**SVEP1 Sushi, von Willebrand factor type A, EGF and pentraxin domain-containing protein 1, Homo sapiens [Q4LDE5]**

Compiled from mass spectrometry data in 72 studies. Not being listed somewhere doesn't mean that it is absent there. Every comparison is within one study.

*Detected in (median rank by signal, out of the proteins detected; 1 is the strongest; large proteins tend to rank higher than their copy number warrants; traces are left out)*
placental villi; rank 270 of 3200 (1 study)
placental villi (Homo sapiens with Zika virus); rank 350 of 3200 (1 study)
midbrain organoids; rank 800 of 6300 (1 study)
HFFF-TERT fibroblasts (Homo sapiens with human cytomegalovirus); rank 840 of 5800 (1 study)
surgical drain fluid; rank 730 of 1700 (1 study)
amniotic fluid; rank 750 of 1700 (2 studies, 730 to 770)
lentoid bodies; rank 1700 of 8700 (1 study)
blood plasma; rank 590 of 930 (5 studies, 66 to 820)
iPSC-derived cardioids; rank 1300 of 4600 (1 study)
drain fluid; rank 850 of 1500 (1 study)
gingival fibroblasts (Homo sapiens with Human alphaherpesvirus 1); rank 1600 of 5200 (1 study)
placenta; rank 1200 of 2000 (2 studies, 900 to 1500)
synovial fibroblasts; rank 2300 of 6000 (1 study)
embryoid bodies; rank 2000 of 4700 (1 study)
dental pulp stem cells; rank 2000 of 4400 (1 study)
hepatic stellate cells; rank 2400 of 6400 (1 study)
mesangial cells; rank 2500 of 6800 (1 study)
thoracic aorta; rank 3000 of 6800 (1 study)
pleura; rank 2800 of 5500 (1 study)
choroid plexus organoids; rank 3000 of 6300 (1 study)
dermal fibroblasts; rank 3100 of 5800 (4 studies, 2700 to 4400)
pericytes; rank 3500 of 6500 (1 study)
pericytes (Homo sapiens with Human immunodeficiency virus 1 with Severe acute respiratory syndrome coronavirus 2); rank 3600 of 6500 (1 study)
pericytes (Homo sapiens with Severe acute respiratory syndrome coronavirus 2); rank 3600 of 6500 (1 study)
soleus muscle; rank 3500 of 5800 (1 study)
skeletal muscle; rank 3300 of 5100 (1 study)
foreskin fibroblasts; rank 4600 of 8800 (1 study)
pancreatic tumor; rank 4600 of 8200 (2 studies, 4300 to 5000)
breast; rank 4400 of 7300 (1 study)
kidney; rank 4200 of 6400 (1 study)
HFFF-TERT fibroblasts; rank 4000 of 5700 (1 study)
valve interstitial cells; rank 4700 of 7600 (1 study)
iPSC-derived astrocytes (Homo sapiens with JC polyomavirus); rank 4900 of 7600 (1 study)
embryonic stem cells; rank 5500 of 8900 (1 study)
head and neck squamous cell carcinoma tumor; rank 6000 of 9200 (1 study)

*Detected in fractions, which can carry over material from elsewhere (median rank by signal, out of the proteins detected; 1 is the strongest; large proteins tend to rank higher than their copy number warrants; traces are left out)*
iPSC-derived astrocytes, culture medium; rank 54 of 3100 (1 study)
ASC52telo cells, extracellular vesicles; rank 69 of 3700 (1 study)
dental pulp stem cells, culture medium; rank 74 of 2300 (1 study)
cancer-associated fibroblasts, culture medium; rank 76 of 2300 (2 studies, 7 to 140)
adipocytes, culture medium; rank 72 of 1600 (1 study)
fibroblasts, culture medium; rank 46 of 620 (1 study)
stem cells from human exfoliated deciduous teeth, culture medium; rank 120 of 2100 (1 study)
mesenchymal stromal cells, extracellular vesicles; rank 160 of 2200 (1 study)
pericardial fluid, depleted of abundant proteins; rank 79 of 380 (1 study)
bone marrow mesenchymal stromal cells, culture medium; rank 180 of 1900 (1 study)
cardiac progenitor cells, extracellular vesicles; rank 210 of 1100 (1 study)
blood serum, depleted of abundant proteins; rank 210 of 820 (2 studies, 120 to 290)
bone marrow mesenchymal stem cells, culture medium; rank 220 of 870 (1 study)
placenta, extracellular matrix; rank 250 of 1100 (1 study)
adipose-derived mesenchymal stromal cells, culture medium; rank 530 of 3500 (2 studies, 110 to 960)
cerebrospinal fluid, bead-enriched fraction; rank 380 of 1500 (1 study)
breast fibroblasts, extracellular vesicles; rank 340 of 1100 (1 study)
pancreatic stellate cells, culture medium; rank 520 of 2100 (1 study)
lung cancer cell lines, culture medium; rank 850 of 4100 (1 study)
colorectal cancer cell lines, culture medium; rank 960 of 4100 (1 study)

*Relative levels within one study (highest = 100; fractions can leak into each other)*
hepatic stellate cells 100, Kupffer cells 5
embryoid bodies 100, foreskin fibroblasts 53, embryonic stem cells 31
cancer-associated fibroblasts culture medium 100, lung cancer cell lines culture medium 19, colorectal cancer cell lines culture medium 17, pancreatic cancer cell lines culture medium 14

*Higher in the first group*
osteogenic induction for 14 days vs growth medium (day 0), mock control cells, in human ASC/TERT1 adipose-derived mesenchymal stem cells carrying an empty vector: 9.8-fold (n=3)
osteogenic induction for 14 days vs growth medium (day 0), control shRNA cells, in human ASC/TERT1 adipose-derived mesenchymal stem cells carrying a control shRNA vector: 7.2-fold (n=3)
third trimester vs first trimester, unassisted conception, in blood plasma of women with a live birth after infertility: 460-fold (n=4)
embryoid body differentiation vs undifferentiated stem cells, in embryoid bodies differentiated from human HS980 embryonic stem cells vs human HS980 embryonic stem cells: 3.1-fold (n=3)
MG132 (from 2 h after infection) vs no MG132, in vaccinia virus infection at 12 h, in human HFFF-TERT fibroblasts: 1.8-fold (n=3)
DMAG-17 (3 days) vs untreated, in proliferative early-passage human IMR90 lung fibroblasts: 7.3-fold (n=3)
serum starvation (0.01% FBS, 1 day) vs complete medium, in proliferative early-passage human IMR90 lung fibroblasts: 4.3-fold (n=3)
KSFM vs MEM culture medium in RWPE-1 cells, in human RWPE-1 benign prostate epithelial cells: 2.3-fold (n=3)
aging vs control, in human WI-38 fibroblast cells: 3.3-fold

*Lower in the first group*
22Rv1 prostate cancer cells vs benign RWPE-1 cells, both in MEM, in human 22Rv1 prostate cancer cells vs human RWPE-1 benign prostate epithelial cells: quantified only in RWPE-1 MEM (n=3)
about 26 weeks vs about 20 weeks of gestation, in albumin-depleted amniotic fluid from pregnant women: 1.7-fold (n=7)
about 31-33 weeks vs about 20 weeks of gestation, in albumin-depleted amniotic fluid from pregnant women: 2.1-fold (n=7)
CHIR99021 vs untreated, in concentrated conditioned medium of human bone marrow-derived multipotent stromal cells cultured in serum-free medium: 2.1-fold (n=4)
CHIR99021 plus IFN-gamma vs untreated, in concentrated conditioned medium of human bone marrow-derived multipotent stromal cells cultured in serum-free medium: 2.4-fold (n=4)
triple-negative breast tumor vs matched adjacent non-tumor tissue, in surgically resected breast tissue from patients with triple-negative breast cancer: 2.9-fold (n=9)
HCMV infection (72 h) vs mock, in wild-type cells, in human HFF-1 foreskin fibroblasts: quantified only in WT mock 72h (n=4)
MVA infection (4 h) vs mock-infected, in human HFFF-TERT telomerase-immortalised foreskin fibroblasts: 2.4-fold (n=2)
MVA infection (8 h) vs mock-infected, in human HFFF-TERT telomerase-immortalised foreskin fibroblasts: 3-fold (n=2)
MVA infection (12 h) vs mock-infected, in human HFFF-TERT telomerase-immortalised foreskin fibroblasts: 3.3-fold (n=2)
MVA infection (18 h) vs mock-infected, in human HFFF-TERT telomerase-immortalised foreskin fibroblasts: 3.4-fold (n=2)
MVA infection with cytosine arabinoside (18 h) vs mock-infected, in human HFFF-TERT telomerase-immortalised foreskin fibroblasts: 2.9-fold (n=2)
iPSC 201B7 vs parental dermal fibroblasts, in human induced pluripotent stem cells 201B7 vs human dermal fibroblasts HDF1388 in culture: quantified only in Fibroblasts (n=3)
day 60 vs day 5 of maturation, wild type, in human iPSC-derived cardiomyocytes: quantified only in WT day 5 (n=3)
day 60 vs day 5 of maturation, cTnC D65A mutant, in human iPSC-derived cardiomyocytes: quantified only in D65A day 5 (n=3)
LNCaP prostate cancer cells vs benign RWPE-1 cells, both in MEM, in human LNCaP prostate cancer cells vs human RWPE-1 benign prostate epithelial cells: quantified only in RWPE-1 MEM (n=3)
large cell neuroendocrine carcinoma vs adenocarcinoma, in early-stage non-small cell lung cancer tumours: 1.4-fold (n=10)
IFN-γ (24 h) vs no IFN-γ, both with PTP4A1 siRNA, in human NCI-H1944 lung adenocarcinoma cells: 1.4-fold (n=3)
PC3 prostate cancer cells vs benign RWPE-1 cells, both in MEM, in human PC3 prostate cancer cells vs human RWPE-1 benign prostate epithelial cells: quantified only in RWPE-1 MEM (n=3)

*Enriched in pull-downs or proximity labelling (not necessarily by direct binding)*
nanoparticle set A enrichment vs no nanoparticles, in human cerebrospinal fluid peptides in the flow-through of mixed-mode anion exchange glycopeptide enrichment: 8.2-fold (n=2)

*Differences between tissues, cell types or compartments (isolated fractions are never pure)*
EV-rich SEC fraction vs bulk protein SEC fraction, in Homo sapiens ascites: 3.3-fold higher (n=12)
CAF secretome vs colorectal cancer cell secretome, in Homo sapiens culture medium: 4.8-fold higher (n=9)
P1 subpopulation vs unfractionated bulk sEVs, in Homo sapiens cardiac progenitor cells extracellular vesicles: quantified only in Bulk sEVs (n=4)
P1 vs P2 subpopulation, in small extracellular vesicles from human cardiac progenitor cell cultures, SEC-separated: quantified only in P2 middle (n=4)
foreskin fibroblasts vs HS980 embryonic stem cells, in Homo sapiens: 1.7-fold higher (n=3)
fibroblast-like synoviocytes vs mesenchymal stromal cells, in Homo sapiens: 17-fold higher (n=5)